**Serine/threonine-protein kinase STN7, chloroplastic (STN7) in Arabidopsis thaliana**

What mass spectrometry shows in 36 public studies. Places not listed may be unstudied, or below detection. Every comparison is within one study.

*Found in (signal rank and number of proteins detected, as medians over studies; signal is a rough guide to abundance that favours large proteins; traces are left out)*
• leaf epidermis (Arabidopsis thaliana with Fusarium graminearum) | no. 1100 of 3600 (1 study)
• leaf | no. 1100 of 2900 (6 studies, 650 to 1600)
• leaf epidermis | no. 1300 of 3700 (1 study)
• rosette | no. 1800 of 4600 (2 studies, 1300 to 2400)
• seedling | no. 1900 of 4500 (8 studies, middle half 1600 to 2500)
• shoot | no. 2100 of 4400 (5 studies, 760 to 3400)
• whole plant | no. 2100 of 4500 (4 studies, 1800 to 6100)

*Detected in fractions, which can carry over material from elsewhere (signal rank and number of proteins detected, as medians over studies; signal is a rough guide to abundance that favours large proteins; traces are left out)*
• thylakoid, grana | no. 49 of 240 (1 study)
• leaf, thylakoid BN-PAGE band 1 | no. 84 of 460 (1 study)
• leaf, chloroplasts | no. 150 of 1400 (1 study)
• leaf nuclei, nuclear extract | no. 180 of 1600 (1 study)
• shoot, thylakoids | no. 230 of 2600 (1 study)
• leaf, thylakoid BN-PAGE band 2 | no. 97 of 440 (1 study)
• leaf, thylakoid BN-PAGE band 3 | no. 100 of 380 (1 study)
• thylakoid, stroma lamellae | no. 120 of 410 (1 study)
• leaf, thylakoid membranes | no. 220 of 1100 (3 studies, 210 to 330)
• chloroplasts | no. 1100 of 3700 (1 study)

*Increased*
• 96 h white light vs 0 h (etiolated) — whole seedlings of Arabidopsis thaliana Col-0 grown 3 days in the dark — 12-fold (n=3)

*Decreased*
• gun1-101 clpc1 double mutant (20 days) vs wild type (11 days) — seedlings of Arabidopsis thaliana Col-0 — 2.3-fold (n=3)
• 150 mM NaCl for 2 days vs untreated, in Col-0 — seedlings of Arabidopsis thaliana Col-0 — 2.2-fold (n=3)
• proUBQ10::sfGFP-MfnG (OMY-producing) vs wild type — shoots of 14-day-old Arabidopsis thaliana seedlings grown on MS Gelzan plates — 1.9-fold (n=3)

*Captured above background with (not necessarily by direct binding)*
• EDS1-YFP pull-down vs TRB1-GFP pull-down — anti-GFP pull-downs from nuclei-enriched leaf fractions of Arabidopsis thaliana plants infiltrated with Pseudomonas syringae pv. tomato DC3000 avrRps4 — 4.8-fold (n=4)
• SWP73B-YFP pull-down vs YFP-only control — anti-GFP pull-downs from three-week-old Arabidopsis thaliana plants — 3.8-fold (n=6)